**Sus scrofa A0A286ZRB3 (Histone domain-containing protein)**

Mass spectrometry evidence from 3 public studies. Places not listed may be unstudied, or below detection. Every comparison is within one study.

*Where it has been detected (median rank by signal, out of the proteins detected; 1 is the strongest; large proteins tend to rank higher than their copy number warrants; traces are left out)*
cecum — no. 3 of 3500 (1 study)
duodenum — no. 3 of 3500 (1 study)
stomach fundus — no. 4 of 2400 (1 study)
proximal colon — no. 5 of 3500 (1 study)
jejunum — no. 5 of 3500 (1 study)
stomach pylorus — no. 9 of 3000 (1 study)
distal colon — no. 10 of 3200 (1 study)
ileum — no. 180 of 3300 (1 study)
heart left ventricle — no. 200 of 3500 (1 study)
IPEC-J2 cells (Sus scrofa with Salmonella enterica) — no. 1200 of 2100 (1 study)
IPEC-J2 cells — no. 1300 of 2000 (1 study)